== Fructose-1,6-bisphosphatase 1 class 2 (glpX) in Escherichia coli ==

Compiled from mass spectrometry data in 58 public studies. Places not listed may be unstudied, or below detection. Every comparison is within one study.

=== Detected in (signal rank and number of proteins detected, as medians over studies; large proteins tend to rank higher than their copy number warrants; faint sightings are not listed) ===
cultured cells (Escherichia coli with Escherichia virus T7)	rank 670 of 2700 (1 study)
cultured cells (Escherichia coli with Eggerthella lenta)	rank 610 of 1300 (1 study)
cultured cells	rank 820 of 1900 (48 studies, middle half 650 to 900)
biofilm	rank 900 of 2100 (2 studies, 810 to 1000)
adhered cells	rank 690 of 1000 (1 study)
cultured cells (Escherichia coli with Escherichia phage hildybeyeler)	rank 1100 of 2400 (1 study)

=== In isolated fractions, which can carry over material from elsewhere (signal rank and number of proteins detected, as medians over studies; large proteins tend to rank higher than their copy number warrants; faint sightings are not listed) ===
cultured cells, membrane vesicles, gradient fraction 10	rank 320 of 1100 (1 study)
cultured cells, membrane vesicles	rank 380 of 1500 (1 study)
cultured cells, membrane vesicles, gradient fraction 8	rank 490 of 2000 (1 study)
cultured cells, membrane vesicles, gradient fraction 11	rank 540 of 1900 (1 study)
cultured cells, membrane vesicles, gradient fraction 7	rank 590 of 2000 (1 study)
cultured cells, protein aggregates	rank 690 of 2400 (1 study)

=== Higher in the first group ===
Escherichia coli K-12 MG1655 cultures in minimal medium; 0.95 mM glyphosate from start (chronic) vs vehicle control: 1.5× (n=3)
Escherichia coli ATCC 25922 cells grown in LB to early stationary phase; corramycin (0.125x MIC) vs DMSO: 1.5× (n=4)

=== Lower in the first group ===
Escherichia coli K-12 MG1655 cells; L31 deletion vs wild type: 1.7× (n=3)
Escherichia coli MG1655 cells grown in LB; dnaKJ deletion vs wild type: 1.5× (n=2)
Escherichia coli K-12 cells; norvaline added vs no addition, editing-deficient IleRS with clpB deletion: 1.8× (n=4)
Escherichia coli K-12 cells; norvaline added vs no addition, editing-deficient IleRS: 1.7× (n=4)
uropathogenic Escherichia coli CFT073 cells grown in MOPS glucose minimal medium; aerobic vs anaerobic growth, wild type: 1.9× (n=3)
Escherichia coli K-12 MG1655 cells grown in MOPS glucose minimal medium; aerobic vs anaerobic growth, wild type: 1.9× (n=3)
Escherichia coli K-12 MG1655 cells grown in Gutnick minimal medium and nitrogen-starved for 24 h; sdsR deletion vs wild type: 1.4× (n=3)

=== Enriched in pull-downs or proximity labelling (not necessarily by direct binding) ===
photoaffinity probe streptavidin pull-downs from Escherichia coli K-12 lysate; phosphohistidine analog probe pull-down vs methyl control probe pull-down: 26× (n=3)

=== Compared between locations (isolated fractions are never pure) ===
Escherichia coli cultured cells; outer membrane vesicles vs parent whole bacteria: 23× higher (n=3)